Gallus gallus ASF1 – Histone chaperone ASF1

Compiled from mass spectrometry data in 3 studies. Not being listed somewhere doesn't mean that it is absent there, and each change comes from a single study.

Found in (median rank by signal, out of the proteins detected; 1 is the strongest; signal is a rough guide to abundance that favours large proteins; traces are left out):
midbrain  #930 of 5800 (1 study)
DT40 cells  #1900 of 5100 (2 studies, 1800 to 2100)

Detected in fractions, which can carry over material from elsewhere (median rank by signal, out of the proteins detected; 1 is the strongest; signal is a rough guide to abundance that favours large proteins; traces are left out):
DT40 cells, chromatin  #1000 of 4200 (1 study)